**Mus musculus Pdss2 (All trans-polyprenyl-diphosphate synthase PDSS2) [Q33DR3]**

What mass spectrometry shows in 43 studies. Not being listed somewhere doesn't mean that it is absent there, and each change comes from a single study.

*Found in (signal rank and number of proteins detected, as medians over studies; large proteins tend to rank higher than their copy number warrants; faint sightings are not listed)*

- intestinal epithelial cells | #1900 of 7300 (1 study)
- Hepa 1-6 cells | #2000 of 7800 (1 study)
- B16-F10 cells | #2200 of 7400 (1 study)
- MIN6 cells | #2600 of 8300 (1 study)
- Neuro-2a cells | #2700 of 7200 (2 studies, 1700 to 3700)
- colon epithelial cells | #3000 of 7700 (1 study)
- hepatoma cells | #3600 of 8600 (1 study)
- NIH-3T3 cells | #3300 of 6800 (1 study)
- colon | #3800 of 8700 (2 studies, 3600 to 4100)
- colon epithelium (Mus musculus with Citrobacter rodentium) | #3300 of 6300 (1 study)
- embryonic stem cells | #3300 of 5600 (4 studies, 2300 to 4600)
- embryo | #3600 of 5700 (1 study)
- cardiomyocytes | #3600 of 5800 (2 studies)
- embryonic fibroblasts | #4200 of 7300 (2 studies, 3500 to 4800)
- hippocampal neurons | #4400 of 8000 (1 study)
- NSC-34 cells | #4100 of 6300 (1 study)
- mIMCD3 cells | #3800 of 5500 (1 study)
- brown adipose tissue | #4800 of 7900 (1 study)
- CD8+ T cells | #5100 of 7900 (1 study)
- liver | #5400 of 8600 (3 studies, 1500 to 7200)
- kidney | #5800 of 9200 (2 studies, 5200 to 6500)

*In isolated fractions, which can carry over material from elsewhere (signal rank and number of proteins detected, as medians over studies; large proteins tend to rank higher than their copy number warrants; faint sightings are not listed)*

- mesothelial cells, membranes | #1700 of 6000 (1 study)

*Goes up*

- splenic CD23+ B cells from mice, purified and stimulated in vitro | TLR9 ligand added vs none, in wild-type B cells stimulated with anti-IgM and anti-CD40 | 1.7x (n=4)
- splenic CD23+ B cells from mice, purified and stimulated in vitro | TLR9 ligand added vs none, in Rock1 knockout B cells stimulated with anti-IgM and anti-CD40 | 1.8x (n=4)
- brown adipose tissue of adult mice | germline Ucp1 knockout vs wild type | 1.9x (n=8)
- primary CD4+ T cells from mice transduced with an empty vector | CD3/CD28 activation for 24 h vs non-stimulated, empty vector | 1.8x (n=4)
- primary CD4+ T cells from mice transduced with an empty vector | CD3/CD28 activation for 48 h vs non-stimulated, empty vector | 2.3x (n=4)
- CD8+ T cells from wild-type mice | CD3/CD28 stimulation for 48 h vs not stimulated, Foxk1 knockout | quantified only in KO 48 h (n=4)
- EpCAM+ colonic epithelial cells sorted from distal colon of C57BL/6 mice | wild-type C. rodentium-attached cells (6 dpi) vs uninfected | 2.2x (n=3)
- EpCAM+ colonic epithelial cells sorted from distal colon of C57BL/6 mice | CRM12 C. rodentium-attached cells (6 dpi) vs uninfected | 2.3x (n=3)
- mouse embryonic fibroblasts and early iPSC colonies during reprogramming with Yamanaka factors | day 3 vs day 0 of reprogramming, wild-type | 2.4x (n=3)
- mouse embryonic fibroblasts and early iPSC colonies during reprogramming with Yamanaka factors | day 3 vs day 0 of reprogramming, CYLD-deficient | 1.5x (n=3)
- immortalized mouse embryonic fibroblasts | Clpp knockout plus Lonp1 knockdown vs control | quantified only in CLPP KO + LONP1 KD (n=3)
- immortalized mouse embryonic fibroblasts | Lonp1 siRNA knockdown vs non-targeting siRNA, both in Clpp knockout cells | quantified only in CLPP KO + LONP1 KD (n=3)
- ultrapure mitochondria isolated from hearts of 11-week-old mice | Ssbp1 knockout vs control | 2.5x (n=5)
- ultrapure mitochondria isolated from hearts of 17-week-old mice | Ssbp1 knockout vs control | 5.2x (n=5)
- intestinal epithelial cells isolated from the colon of mice | wild-type Citrobacter rodentium infection vs uninfected | 1.6x (n=2)
- liver of mice | liver-specific Lonp1 knockout vs wild type | 5.2x (n=3)
- sorted male germ cells from mouse testis | early pachytene vs zygotene spermatocytes | quantified only in Early pachytene (n=3)
- subcutaneous white adipose tissue of male C57BL/6J mice | cold (5 °C) vs thermoneutral (30 °C), 3 weeks | quantified only in sWAT cold (n=5)

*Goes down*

- primary B cells from mouse lymph nodes, activated in culture | rapamycin vs no rapamycin, both with anti-IgM + anti-CD40 + IL-4 | quantified only in IgM+CD40+IL-4 (n=3)
- interscapular brown adipose tissue of mice | high-fat diet vs normal chow diet | 1.4x (n=4)
- ileum of mice | treated vs untreated | quantified only in ileum untreated (n=8)